## Mitochondrial ribosomal protein S34 (MRPS34), Chlorocebus sabaeus

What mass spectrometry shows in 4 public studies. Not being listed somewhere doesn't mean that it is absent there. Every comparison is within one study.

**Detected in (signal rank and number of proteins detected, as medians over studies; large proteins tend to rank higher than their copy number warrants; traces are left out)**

  COS-7 cells	#1000 of 7900 (1 study)
  Vero E6 cells (Chlorocebus sabaeus with Severe acute respiratory syndrome coronavirus 2)	#1600 of 4400 (3 studies, 1300 to 1800)
  Vero E6 cells	#2000 of 6100 (1 study)